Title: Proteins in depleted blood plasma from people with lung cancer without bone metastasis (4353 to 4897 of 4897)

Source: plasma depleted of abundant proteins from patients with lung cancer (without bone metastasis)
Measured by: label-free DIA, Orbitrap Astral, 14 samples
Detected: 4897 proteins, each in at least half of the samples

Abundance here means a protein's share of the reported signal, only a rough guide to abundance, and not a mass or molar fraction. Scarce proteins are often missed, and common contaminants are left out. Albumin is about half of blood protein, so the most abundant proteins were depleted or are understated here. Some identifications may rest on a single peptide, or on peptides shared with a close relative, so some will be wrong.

4353. BMP2K	6.3 ppm, found in 13 of 14
4354. PRB2	6.3 ppm, found in 13 of 14
4355. SNX21	6.3 ppm, found in 13 of 14
4356. OSGEPL1	6.2 ppm, found in 13 of 14
4357. AKT1S1	6.2 ppm, found in 9 of 14
4358. FGR	6.2 ppm, found in 13 of 14
4359. VWA8	6.2 ppm, found in 12 of 14
4360. VPS37B	6.2 ppm
4361. PCBP3	6.2 ppm, found in 10 of 14
4362. FHL3	6.2 ppm
4363. SMIM11	6.2 ppm, found in 12 of 14
4364. HSPA13	6.2 ppm, found in 10 of 14
4365. ZDHHC3	6.1 ppm, found in 11 of 14
4366. CDK14	6.1 ppm, found in 12 of 14
4367. CBLB	6.1 ppm, found in 13 of 14
4368. NFKB2	6.1 ppm
4369. MLST8	6.1 ppm, found in 13 of 14
4370. SSH3	6.1 ppm, found in 11 of 14
4371. ITGAM	6.1 ppm, found in 10 of 14
4372. SRGAP2	6.1 ppm, found in 13 of 14
4373. EIF4ENIF1	6.1 ppm
4374. CCDC25	6.1 ppm, found in 10 of 14
4375. LHFPL6	6.1 ppm, found in 9 of 14
4376. PFDN4	6 ppm, found in 12 of 14
4377. BRI3BP	6 ppm
4378. BARGIN	6 ppm, found in 12 of 14
4379. CLSTN1	6 ppm
4380. SBF1	6 ppm, found in 12 of 14
4381. SEH1L	6 ppm, found in 13 of 14
4382. PADI4	6 ppm, found in 8 of 14
4383. UBR2	6 ppm, found in 12 of 14
4384. C9orf72	6 ppm, found in 11 of 14
4385. POMK	6 ppm, found in 12 of 14
4386. PSME4	6 ppm
4387. MRPS6	6 ppm, found in 9 of 14
4388. DDX39B	6 ppm
4389. SFT2D3	6 ppm, found in 12 of 14
4390. EIF2D	6 ppm
4391. TSC22D1	5.9 ppm, found in 13 of 14
4392. UMAD1	5.9 ppm, found in 10 of 14
4393. MRPS35	5.9 ppm, found in 11 of 14
4394. PIGH	5.9 ppm
4395. IP6K1	5.9 ppm, found in 13 of 14
4396. ABRACL	5.9 ppm, found in 12 of 14
4397. H2AC21	5.9 ppm, found in 11 of 14
4398. OSBPL11	5.9 ppm
4399. PRR5L	5.9 ppm, found in 12 of 14
4400. DEFB1	5.9 ppm, found in 12 of 14
4401. S100A14	5.9 ppm, found in 12 of 14
4402. ICA1	5.8 ppm, found in 12 of 14
4403. HDHD5	5.8 ppm, found in 13 of 14
4404. ITGB1BP2	5.8 ppm, found in 11 of 14
4405. FBXO45	5.8 ppm, found in 11 of 14
4406. COX14	5.8 ppm, found in 10 of 14
4407. RIGI	5.8 ppm, found in 8 of 14
4408. GPR180	5.8 ppm
4409. TMC8	5.8 ppm, found in 13 of 14
4410. IGF1R	5.8 ppm, found in 13 of 14
4411. MINDY3	5.8 ppm, found in 9 of 14
4412. MIGA2	5.8 ppm, found in 11 of 14
4413. RPS7	5.8 ppm, found in 13 of 14
4414. UCK1	5.8 ppm, found in 13 of 14
4415. KIF13A	5.8 ppm, found in 12 of 14
4416. TMC6	5.8 ppm, found in 12 of 14
4417. HECTD1	5.7 ppm, found in 12 of 14
4418. RIPK2	5.7 ppm, found in 10 of 14
4419. MRPL42	5.7 ppm
4420. QPCTL	5.7 ppm, found in 12 of 14
4421. FUS	5.7 ppm, found in 12 of 14
4422. WDR7	5.7 ppm
4423. CCT6B	5.7 ppm, found in 7 of 14
4424. CD81	5.7 ppm, found in 13 of 14
4425. MTSS2	5.7 ppm, found in 12 of 14
4426. TOM1	5.7 ppm
4427. HSCB	5.6 ppm, found in 10 of 14
4428. CTIF	5.6 ppm, found in 11 of 14
4429. PLS1	5.6 ppm
4430. ZFYVE21	5.6 ppm, found in 10 of 14
4431. HEPACAM2	5.6 ppm, found in 7 of 14
4432. LLGL1	5.6 ppm, found in 13 of 14
4433. FURIN	5.6 ppm, found in 12 of 14
4434. PDXP	5.6 ppm, found in 13 of 14
4435. MAN1B1	5.6 ppm, found in 11 of 14
4436. HACD2	5.6 ppm, found in 13 of 14
4437. LDAH	5.6 ppm, found in 11 of 14
4438. PSAPL1	5.6 ppm
4439. IBSP	5.6 ppm, found in 11 of 14
4440. HYPK	5.6 ppm, found in 11 of 14
4441. ATG4C	5.6 ppm, found in 11 of 14
4442. FAR1	5.6 ppm, found in 13 of 14
4443. PAXX	5.6 ppm, found in 10 of 14
4444. MRPL49	5.5 ppm, found in 13 of 14
4445. ENOSF1	5.5 ppm, found in 10 of 14
4446. CPEB4	5.5 ppm, found in 11 of 14
4447. BCKDHA	5.5 ppm, found in 9 of 14
4448. NRP1	5.5 ppm, found in 13 of 14
4449. ADPRH	5.5 ppm, found in 12 of 14
4450. PIP5K1B	5.5 ppm, found in 11 of 14
4451. TSC1	5.5 ppm, found in 11 of 14
4452. VEZT	5.5 ppm, found in 12 of 14
4453. TMPO	5.5 ppm
4454. LMBRD1	5.4 ppm, found in 9 of 14
4455. OSBPL1A	5.4 ppm
4456. MIF4GD	5.4 ppm, found in 12 of 14
4457. MYL1	5.4 ppm, found in 7 of 14
4458. ANXA6	5.4 ppm, found in 13 of 14
4459. SEPSECS	5.4 ppm, found in 11 of 14
4460. C6orf120	5.4 ppm, found in 13 of 14
4461. METRN	5.4 ppm, found in 12 of 14
4462. WDR45B	5.4 ppm, found in 10 of 14
4463. ACTR3B	5.4 ppm, found in 8 of 14
4464. BLTP2	5.3 ppm, found in 13 of 14
4465. LETMD1	5.3 ppm, found in 10 of 14
4466. EWSR1	5.3 ppm, found in 10 of 14
4467. TNFRSF14	5.3 ppm
4468. METTL26	5.3 ppm, found in 9 of 14
4469. FCGR3A	5.3 ppm
4470. MIB1	5.3 ppm, found in 10 of 14
4471. CBX3	5.3 ppm, found in 8 of 14
4472. FKBP1B	5.3 ppm, found in 9 of 14
4473. ARFGAP3	5.3 ppm, found in 12 of 14
4474. AVL9	5.3 ppm, found in 10 of 14
4475. ARHGEF18	5.3 ppm, found in 8 of 14
4476. ABCB1	5.3 ppm
4477. DNASE2	5.3 ppm, found in 13 of 14
4478. XXYLT1	5.3 ppm
4479. RANBP10	5.2 ppm, found in 12 of 14
4480. OLFML1	5.2 ppm, found in 9 of 14
4481. MYO1E	5.2 ppm
4482. MKRN2	5.2 ppm, found in 8 of 14
4483. DOCK9	5.2 ppm, found in 12 of 14
4484. CCDC88C	5.2 ppm, found in 11 of 14
4485. SPPL2B	5.2 ppm, found in 11 of 14
4486. CHMP2B	5.2 ppm, found in 12 of 14
4487. RPL4	5.2 ppm, found in 13 of 14
4488. HEXIM2	5.2 ppm, found in 13 of 14
4489. OGT	5.2 ppm, found in 12 of 14
4490. HEXIM1	5.2 ppm, found in 13 of 14
4491. SLC38A10	5.2 ppm, found in 13 of 14
4492. DCAF8	5.1 ppm, found in 13 of 14
4493. PPTC7	5.1 ppm, found in 13 of 14
4494. TXLNA	5.1 ppm, found in 11 of 14
4495. TUBAL3	5.1 ppm, found in 10 of 14
4496. GATD1	5.1 ppm, found in 13 of 14
4497. ALYREF	5.1 ppm, found in 9 of 14
4498. TMEM102	5.1 ppm, found in 12 of 14
4499. DYNC1I1	5.1 ppm, found in 12 of 14
4500. ELMO2	5.1 ppm, found in 13 of 14
4501. VAMP4	5.1 ppm, found in 12 of 14
4502. COMMD1	5.1 ppm, found in 12 of 14
4503. SLC29A1	5.1 ppm, found in 10 of 14
4504. RBSN	5.1 ppm, found in 10 of 14
4505. ORMDL1	5.1 ppm, found in 9 of 14
4506. H1-5	5 ppm, found in 10 of 14
4507. TMEM181	5 ppm, found in 13 of 14
4508. WDFY2	5 ppm, found in 10 of 14
4509. ZDHHC5	5 ppm, found in 12 of 14
4510. ZNFX1	5 ppm, found in 12 of 14
4511. CARD8	5 ppm, found in 10 of 14
4512. OSBPL9	5 ppm, found in 12 of 14
4513. POLDIP2	5 ppm, found in 9 of 14
4514. XYLT2	4.9 ppm, found in 13 of 14
4515. FERRY3	4.9 ppm, found in 10 of 14
4516. LMBRD2	4.9 ppm, found in 11 of 14
4517. SCAI	4.9 ppm, found in 12 of 14
4518. RPL3	4.9 ppm, found in 11 of 14
4519. KLK14	4.9 ppm, found in 12 of 14
4520. MCTP2	4.9 ppm, found in 11 of 14
4521. N4BP1	4.9 ppm, found in 13 of 14
4522. CCND3	4.9 ppm, found in 12 of 14
4523. PAN3	4.9 ppm, found in 9 of 14
4524. CST4/CST1	4.9 ppm, found in 9 of 14
4525. ERN1	4.9 ppm, found in 10 of 14
4526. ISCU	4.9 ppm, found in 10 of 14
4527. PXMP2	4.8 ppm, found in 8 of 14
4528. MTMR6	4.8 ppm, found in 13 of 14
4529. LGALS7	4.8 ppm, found in 9 of 14
4530. NDRG3	4.8 ppm, found in 7 of 14
4531. STBD1	4.8 ppm, found in 13 of 14
4532. RPL21	4.8 ppm, found in 11 of 14
4533. DDI2	4.8 ppm, found in 12 of 14
4534. KIFC3	4.8 ppm, found in 11 of 14
4535. SLC31A1	4.8 ppm, found in 13 of 14
4536. STAB1	4.8 ppm, found in 13 of 14
4537. NFATC1	4.7 ppm, found in 13 of 14
4538. MTTP	4.7 ppm, found in 8 of 14
4539. TSTD1	4.7 ppm, found in 9 of 14
4540. CSN2	4.7 ppm, found in 8 of 14
4541. COQ6	4.7 ppm, found in 13 of 14
4542. IRS1	4.7 ppm, found in 11 of 14
4543. LTN1	4.7 ppm, found in 13 of 14
4544. RNASE7	4.7 ppm, found in 12 of 14
4545. SLAMF6	4.6 ppm, found in 11 of 14
4546. IDI1	4.6 ppm, found in 10 of 14
4547. IGHV1-8	4.6 ppm, found in 9 of 14
4548. ARFRP1	4.6 ppm, found in 10 of 14
4549. MAP2K6	4.6 ppm, found in 13 of 14
4550. TECPR2	4.6 ppm, found in 12 of 14
4551. SPIRE1	4.6 ppm, found in 11 of 14
4552. AKR1C3/AKR1C1	4.6 ppm, found in 10 of 14
4553. CASP9	4.6 ppm, found in 12 of 14
4554. HHIP	4.6 ppm, found in 12 of 14
4555. MARK3	4.6 ppm, found in 8 of 14
4556. CTSZ	4.6 ppm, found in 10 of 14
4557. ELP2	4.6 ppm, found in 11 of 14
4558. MAP1LC3B2/MAP1LC3B	4.6 ppm, found in 8 of 14
4559. NEDD4L	4.5 ppm, found in 11 of 14
4560. RPL13A	4.5 ppm, found in 12 of 14
4561. ME3	4.5 ppm, found in 11 of 14
4562. TRIM40	4.5 ppm, found in 12 of 14
4563. RAB6D/RAB6C	4.5 ppm, found in 9 of 14
4564. CEP192	4.5 ppm, found in 7 of 14
4565. AEBP1	4.5 ppm, found in 12 of 14
4566. CCPG1	4.4 ppm, found in 10 of 14
4567. BACH1	4.4 ppm, found in 10 of 14
4568. GPCPD1	4.4 ppm, found in 12 of 14
4569. FCHO2	4.4 ppm, found in 11 of 14
4570. MTIF3	4.4 ppm, found in 10 of 14
4571. SCRIB	4.4 ppm, found in 9 of 14
4572. MARCKS	4.4 ppm
4573. GLCCI1	4.4 ppm, found in 10 of 14
4574. THTPA	4.4 ppm, found in 7 of 14
4575. IGHV3-48	4.4 ppm, found in 8 of 14
4576. CPPED1	4.3 ppm
4577. PIKFYVE	4.3 ppm, found in 11 of 14
4578. PGM3	4.3 ppm, found in 9 of 14
4579. IFI27L2	4.3 ppm, found in 13 of 14
4580. MAP4K1	4.3 ppm, found in 7 of 14
4581. TMEM106B	4.3 ppm, found in 13 of 14
4582. DNAAF5	4.3 ppm, found in 11 of 14
4583. SLC35A1	4.3 ppm, found in 11 of 14
4584. UPF3B	4.2 ppm, found in 10 of 14
4585. CLYBL	4.2 ppm, found in 8 of 14
4586. ENO3	4.2 ppm, found in 12 of 14
4587. CSNK1D	4.2 ppm, found in 13 of 14
4588. ZC3H7B	4.2 ppm, found in 10 of 14
4589. AGO1	4.2 ppm, found in 11 of 14
4590. LYRM9	4.2 ppm, found in 11 of 14
4591. HSPA14	4.2 ppm, found in 9 of 14
4592. PHYKPL	4.1 ppm, found in 12 of 14
4593. GNA14	4.1 ppm, found in 9 of 14
4594. MDM1	4.1 ppm, found in 11 of 14
4595. CRTC2	4.1 ppm, found in 10 of 14
4596. PLEKHB2	4.1 ppm, found in 11 of 14
4597. CDKN2D	4.1 ppm, found in 10 of 14
4598. SMAD3	4.1 ppm, found in 10 of 14
4599. TGFB2	4.1 ppm, found in 12 of 14
4600. STK38L	4.1 ppm, found in 11 of 14
4601. SERINC1	4.1 ppm, found in 10 of 14
4602. CASP8	4.1 ppm, found in 10 of 14
4603. SNRK	4.1 ppm, found in 8 of 14
4604. WDR48	4.1 ppm, found in 13 of 14
4605. SF3B4	4.1 ppm
4606. MAP3K4	4 ppm, found in 10 of 14
4607. ABCF2	4 ppm, found in 9 of 14
4608. LEPROTL1	4 ppm, found in 11 of 14
4609. NLN	4 ppm, found in 10 of 14
4610. CRYM	4 ppm, found in 11 of 14
4611. PIK3CA	4 ppm, found in 10 of 14
4612. NEU2	4 ppm, found in 9 of 14
4613. RALGAPA2	4 ppm, found in 10 of 14
4614. GSTA1/GSTA2/GSTA3/…	4 ppm, found in 12 of 14
4615. DMRT2	4 ppm, found in 8 of 14
4616. RPL18	4 ppm, found in 11 of 14
4617. RPL18A	4 ppm, found in 9 of 14
4618. GRK3	4 ppm, found in 11 of 14
4619. ZPR1	4 ppm, found in 9 of 14
4620. NUBP1	4 ppm, found in 12 of 14
4621. ATOX1	3.9 ppm, found in 10 of 14
4622. HNRNPM	3.9 ppm, found in 10 of 14
4623. BASP1	3.9 ppm, found in 9 of 14
4624. ACYP1	3.9 ppm, found in 10 of 14
4625. PARP10	3.9 ppm
4626. EIF4E2	3.9 ppm
4627. CARD6	3.9 ppm, found in 12 of 14
4628. CIAO2B	3.9 ppm, found in 8 of 14
4629. RAB39B	3.9 ppm, found in 12 of 14
4630. TIMP2	3.9 ppm, found in 13 of 14
4631. SH3BP5L	3.8 ppm, found in 12 of 14
4632. PDCD4	3.8 ppm, found in 10 of 14
4633. PBXIP1	3.8 ppm, found in 13 of 14
4634. TAOK2	3.8 ppm, found in 11 of 14
4635. WRNIP1	3.8 ppm, found in 12 of 14
4636. UBE2G2	3.8 ppm, found in 7 of 14
4637. RPL7A	3.8 ppm, found in 12 of 14
4638. DHRS11	3.7 ppm, found in 9 of 14
4639. CCDC92	3.7 ppm, found in 10 of 14
4640. ABCF3	3.7 ppm, found in 12 of 14
4641. SHFL	3.7 ppm, found in 9 of 14
4642. FRMD3	3.7 ppm, found in 9 of 14
4643. RMDN2	3.7 ppm, found in 8 of 14
4644. CCIN	3.7 ppm, found in 8 of 14
4645. FST	3.7 ppm, found in 13 of 14
4646. SEC11C	3.7 ppm, found in 10 of 14
4647. POFUT1	3.7 ppm, found in 8 of 14
4648. PLPP6	3.7 ppm, found in 11 of 14
4649. RRAS2	3.7 ppm, found in 8 of 14
4650. UBE2Q1	3.7 ppm, found in 11 of 14
4651. AGFG2	3.7 ppm, found in 12 of 14
4652. USP8	3.7 ppm, found in 12 of 14
4653. PIK3C2A	3.6 ppm, found in 10 of 14
4654. DRG1	3.6 ppm, found in 11 of 14
4655. HLA-DPA1	3.6 ppm, found in 12 of 14
4656. ACP6	3.6 ppm, found in 9 of 14
4657. EHBP1	3.6 ppm, found in 13 of 14
4658. TPCN1	3.6 ppm
4659. SHPK	3.6 ppm, found in 9 of 14
4660. RPS23	3.6 ppm, found in 8 of 14
4661. IDUA	3.5 ppm, found in 10 of 14
4662. STX10	3.5 ppm, found in 9 of 14
4663. MTHFD2L	3.5 ppm, found in 10 of 14
4664. PLSCR4	3.5 ppm, found in 9 of 14
4665. CD163	3.5 ppm, found in 10 of 14
4666. NAPB	3.5 ppm, found in 9 of 14
4667. STC2	3.5 ppm, found in 11 of 14
4668. USP31	3.5 ppm, found in 10 of 14
4669. DLG4	3.5 ppm, found in 8 of 14
4670. SGK3	3.5 ppm, found in 11 of 14
4671. FCN1	3.5 ppm, found in 7 of 14
4672. GGPS1	3.5 ppm, found in 8 of 14
4673. MMP24OS	3.5 ppm, found in 12 of 14
4674. RCC1L	3.5 ppm, found in 10 of 14
4675. ALG12	3.5 ppm, found in 9 of 14
4676. PITPNM1	3.4 ppm, found in 10 of 14
4677. TTC5	3.4 ppm, found in 11 of 14
4678. HACL1	3.4 ppm
4679. WDR33	3.4 ppm
4680. TMEM128	3.4 ppm, found in 12 of 14
4681. HCCS	3.4 ppm, found in 11 of 14
4682. OLFM1	3.4 ppm, found in 10 of 14
4683. IFNGR1	3.4 ppm, found in 10 of 14
4684. TNFAIP8L2	3.4 ppm, found in 9 of 14
4685. SLC4A8	3.4 ppm, found in 12 of 14
4686. CRISP3	3.4 ppm, found in 11 of 14
4687. IRF3	3.3 ppm, found in 11 of 14
4688. RNF114	3.3 ppm, found in 10 of 14
4689. PKP1	3.3 ppm, found in 11 of 14
4690. CDH13	3.3 ppm, found in 13 of 14
4691. NUB1	3.3 ppm, found in 10 of 14
4692. CNNM3	3.3 ppm, found in 11 of 14
4693. RPAP3	3.3 ppm, found in 9 of 14
4694. HSPA4L	3.3 ppm, found in 10 of 14
4695. HAL	3.3 ppm, found in 9 of 14
4696. PARP4	3.2 ppm, found in 9 of 14
4697. PRH1	3.2 ppm, found in 11 of 14
4698. MRPS25	3.2 ppm, found in 7 of 14
4699. PEX16	3.2 ppm
4700. FSCN1	3.2 ppm, found in 7 of 14
4701. HGSNAT	3.2 ppm, found in 10 of 14
4702. FAM98C	3.2 ppm, found in 7 of 14
4703. NCF1	3.2 ppm, found in 9 of 14
4704. SPRY2	3.2 ppm, found in 10 of 14
4705. SUMF1	3.2 ppm, found in 11 of 14
4706. TDRD7	3.1 ppm, found in 11 of 14
4707. COL15A1	3.1 ppm, found in 9 of 14
4708. NBEAL1	3.1 ppm, found in 8 of 14
4709. PPP2R5C	3.1 ppm, found in 8 of 14
4710. SEC22A	3.1 ppm, found in 10 of 14
4711. TOM1L1	3.1 ppm, found in 11 of 14
4712. PEX5	3.1 ppm, found in 9 of 14
4713. SH3TC2	3.1 ppm, found in 11 of 14
4714. APBA2	3.1 ppm, found in 9 of 14
4715. SPATA20	3 ppm, found in 10 of 14
4716. APEX1	3 ppm, found in 12 of 14
4717. MRS2	3 ppm, found in 8 of 14
4718. MRPL20	3 ppm, found in 10 of 14
4719. FAM107B	3 ppm, found in 11 of 14
4720. CHI3L1	3 ppm, found in 7 of 14
4721. PHPT1	3 ppm, found in 12 of 14
4722. PHETA2	2.9 ppm, found in 7 of 14
4723. C17orf58	2.9 ppm, found in 9 of 14
4724. MOV10	2.9 ppm, found in 9 of 14
4725. PHGDH	2.9 ppm, found in 8 of 14
4726. ATG4D	2.9 ppm, found in 9 of 14
4727. PTGR1	2.9 ppm, found in 7 of 14
4728. APIP	2.9 ppm, found in 11 of 14
4729. TMEFF1	2.9 ppm, found in 8 of 14
4730. MYH7	2.9 ppm, found in 8 of 14
4731. PIGK	2.9 ppm, found in 8 of 14
4732. BTN3A3	2.9 ppm, found in 10 of 14
4733. MRPS18B	2.9 ppm, found in 8 of 14
4734. SLC43A1	2.9 ppm, found in 8 of 14
4735. ZYG11B	2.9 ppm, found in 11 of 14
4736. UAP1L1	2.8 ppm, found in 9 of 14
4737. RPL8	2.8 ppm, found in 10 of 14
4738. TBC1D10C	2.8 ppm, found in 9 of 14
4739. SNRPA	2.8 ppm, found in 9 of 14
4740. STAB2	2.8 ppm, found in 12 of 14
4741. SPR	2.8 ppm, found in 9 of 14
4742. IFT27	2.8 ppm, found in 8 of 14
4743. ANAPC5	2.7 ppm, found in 10 of 14
4744. SYNE1	2.7 ppm, found in 8 of 14
4745. APLP1	2.7 ppm, found in 7 of 14
4746. SMARCA2	2.7 ppm, found in 10 of 14
4747. HAX1	2.7 ppm, found in 10 of 14
4748. TIAL1	2.7 ppm, found in 9 of 14
4749. BTF3	2.6 ppm, found in 7 of 14
4750. IPO4	2.6 ppm, found in 8 of 14
4751. RSKR	2.6 ppm, found in 8 of 14
4752. KAZN	2.6 ppm, found in 7 of 14
4753. DYNLRB1	2.6 ppm, found in 8 of 14
4754. GXYLT1	2.6 ppm, found in 10 of 14
4755. RMDN1	2.6 ppm, found in 9 of 14
4756. CLPTM1L	2.6 ppm, found in 8 of 14
4757. ATG4B	2.6 ppm, found in 10 of 14
4758. PPIL1	2.6 ppm, found in 7 of 14
4759. ADGRE5	2.6 ppm, found in 13 of 14
4760. PKN2	2.6 ppm, found in 8 of 14
4761. ANAPC4	2.5 ppm, found in 8 of 14
4762. NUP62	2.5 ppm, found in 8 of 14
4763. RGL2	2.5 ppm, found in 9 of 14
4764. CCRL2	2.5 ppm, found in 11 of 14
4765. CCDC124	2.5 ppm, found in 9 of 14
4766. HNRNPUL1	2.5 ppm, found in 10 of 14
4767. MRE11	2.5 ppm, found in 10 of 14
4768. TARS2	2.5 ppm, found in 7 of 14
4769. TMEM115	2.5 ppm, found in 10 of 14
4770. RPL29	2.4 ppm, found in 13 of 14
4771. GLTP	2.4 ppm, found in 7 of 14
4772. SF1	2.4 ppm, found in 8 of 14
4773. GSTM4	2.4 ppm, found in 8 of 14
4774. DPH6	2.4 ppm, found in 11 of 14
4775. MRPL51	2.4 ppm, found in 8 of 14
4776. CNK3/IPCEF1	2.4 ppm, found in 9 of 14
4777. DHRS1	2.4 ppm, found in 9 of 14
4778. PTRH1	2.4 ppm, found in 8 of 14
4779. RPL17	2.4 ppm, found in 9 of 14
4780. VPS26C	2.4 ppm, found in 10 of 14
4781. RPL5	2.4 ppm, found in 8 of 14
4782. CIAO3	2.4 ppm, found in 8 of 14
4783. ADO	2.3 ppm, found in 10 of 14
4784. MGME1	2.3 ppm, found in 11 of 14
4785. PPP1R14B	2.3 ppm, found in 9 of 14
4786. LYRM7	2.3 ppm, found in 9 of 14
4787. RNASE6	2.3 ppm, found in 7 of 14
4788. WWOX	2.3 ppm, found in 7 of 14
4789. YBX3	2.3 ppm, found in 12 of 14
4790. RCC2	2.3 ppm, found in 10 of 14
4791. MGRN1	2.3 ppm, found in 8 of 14
4792. LAG3	2.3 ppm, found in 9 of 14
4793. SYNJ1	2.2 ppm, found in 10 of 14
4794. PAOX	2.2 ppm, found in 10 of 14
4795. CILP	2.2 ppm, found in 7 of 14
4796. UBP1	2.2 ppm, found in 8 of 14
4797. MAPK8IP3	2.2 ppm, found in 8 of 14
4798. ARHGAP32	2.1 ppm, found in 8 of 14
4799. IGKV2D-30	2.1 ppm, found in 8 of 14
4800. PDZK1IP1	2.1 ppm, found in 11 of 14
4801. DDO	2.1 ppm, found in 7 of 14
4802. RNASE2	2.1 ppm, found in 7 of 14
4803. NFAT5	2.1 ppm, found in 10 of 14
4804. SNRPD2	2.1 ppm, found in 8 of 14
4805. CTNNB1	2 ppm, found in 8 of 14
4806. YBX1	2 ppm, found in 11 of 14
4807. THBD	2 ppm, found in 9 of 14
4808. CXCL5	2 ppm, found in 9 of 14
4809. ADPRS	2 ppm, found in 8 of 14
4810. ZNF207	2 ppm, found in 7 of 14
4811. CAPRIN1	2 ppm, found in 10 of 14
4812. ANP32E	2 ppm, found in 8 of 14
4813. IGLV4-60	2 ppm, found in 7 of 14
4814. AP4S1	2 ppm, found in 9 of 14
4815. GCLC	2 ppm, found in 7 of 14
4816. SLC12A9	2 ppm, found in 11 of 14
4817. MFSD5	1.9 ppm, found in 7 of 14
4818. IRF9	1.9 ppm, found in 7 of 14
4819. RWDD1	1.9 ppm, found in 9 of 14
4820. GATC	1.9 ppm, found in 9 of 14
4821. KDELR2	1.9 ppm, found in 7 of 14
4822. BRAP	1.9 ppm, found in 7 of 14
4823. RANBP3	1.9 ppm, found in 7 of 14
4824. WNT5A	1.8 ppm, found in 7 of 14
4825. AMDHD2	1.8 ppm, found in 7 of 14
4826. SHH	1.8 ppm, found in 7 of 14
4827. CNEP1R1	1.8 ppm, found in 8 of 14
4828. ADGRG1	1.8 ppm, found in 8 of 14
4829. SMAD4	1.8 ppm, found in 8 of 14
4830. EPG5	1.8 ppm, found in 9 of 14
4831. PI3	1.7 ppm, found in 7 of 14
4832. MRPL46	1.7 ppm, found in 7 of 14
4833. NCCRP1	1.7 ppm, found in 8 of 14
4834. AXIN1	1.7 ppm, found in 8 of 14
4835. PRSS23	1.7 ppm, found in 10 of 14
4836. LRRC75A	1.7 ppm, found in 10 of 14
4837. MAN2B2	1.7 ppm, found in 9 of 14
4838. ASCC1	1.7 ppm, found in 9 of 14
4839. IPO13	1.7 ppm, found in 8 of 14
4840. AFG1L	1.7 ppm, found in 8 of 14
4841. UBN1	1.7 ppm, found in 10 of 14
4842. UNK	1.7 ppm, found in 7 of 14
4843. WNT5B	1.7 ppm, found in 8 of 14
4844. PEX19	1.7 ppm, found in 9 of 14
4845. MSRB2	1.7 ppm, found in 7 of 14
4846. MSRB3	1.6 ppm, found in 9 of 14
4847. HGF	1.6 ppm, found in 7 of 14
4848. GID4	1.6 ppm, found in 8 of 14
4849. CCDC80	1.6 ppm, found in 11 of 14
4850. DIS3L2	1.6 ppm, found in 7 of 14
4851. SPG21	1.6 ppm, found in 9 of 14
4852. DNAAF10	1.6 ppm, found in 7 of 14
4853. LRSAM1	1.6 ppm, found in 9 of 14
4854. RIPOR2	1.6 ppm, found in 10 of 14
4855. NRBF2	1.6 ppm, found in 9 of 14
4856. STMN1	1.6 ppm, found in 7 of 14
4857. MCF2L	1.5 ppm, found in 7 of 14
4858. SFPQ	1.5 ppm, found in 8 of 14
4859. COX17	1.5 ppm, found in 9 of 14
4860. SMPDL3B	1.5 ppm, found in 8 of 14
4861. MT2A/MT1E/MT1G/…	1.5 ppm, found in 13 of 14
4862. SLC12A7	1.5 ppm, found in 7 of 14
4863. PSMG1	1.4 ppm, found in 7 of 14
4864. LAGE3	1.4 ppm, found in 8 of 14
4865. MAX	1.4 ppm, found in 7 of 14
4866. OCC1	1.4 ppm, found in 9 of 14
4867. EOGT	1.4 ppm, found in 8 of 14
4868. DNAJC6	1.4 ppm, found in 8 of 14
4869. TNC	1.3 ppm, found in 8 of 14
4870. AGTPBP1	1.3 ppm, found in 10 of 14
4871. TAB3	1.3 ppm, found in 7 of 14
4872. PPP2R1B	1.3 ppm, found in 9 of 14
4873. OGFRL1	1.3 ppm, found in 8 of 14
4874. UBAP1	1.3 ppm, found in 8 of 14
4875. TMEM168	1.3 ppm, found in 7 of 14
4876. UBQLN2	1.3 ppm, found in 8 of 14
4877. TUBGCP5	1.3 ppm, found in 7 of 14
4878. POF1B	1.2 ppm, found in 7 of 14
4879. CCNDBP1	1.1 ppm, found in 7 of 14
4880. SLC7A6	1.1 ppm, found in 9 of 14
4881. SLC41A3	1.1 ppm, found in 8 of 14
4882. METTL13	1.1 ppm, found in 7 of 14
4883. CREG1	1.1 ppm, found in 7 of 14
4884. COL4A1	1.1 ppm, found in 8 of 14
4885. NDE1	1.1 ppm, found in 9 of 14
4886. PATL1	1.1 ppm, found in 7 of 14
4887. MT-CO3	1 ppm, found in 9 of 14
4888. OTUD4	0.88 ppm, found in 7 of 14
4889. RPS29	0.87 ppm, found in 10 of 14
4890. SEMA4B	0.86 ppm, found in 7 of 14
4891. SCYL3	0.85 ppm, found in 8 of 14
4892. WASH6P	0.8 ppm, found in 8 of 14
4893. CCL17	0.78 ppm, found in 7 of 14
4894. TREML2	0.77 ppm, found in 8 of 14
4895. DHX15	0.7 ppm, found in 7 of 14
4896. PRG3	0.69 ppm, found in 7 of 14
4897. CRELD2	0.62 ppm, found in 7 of 14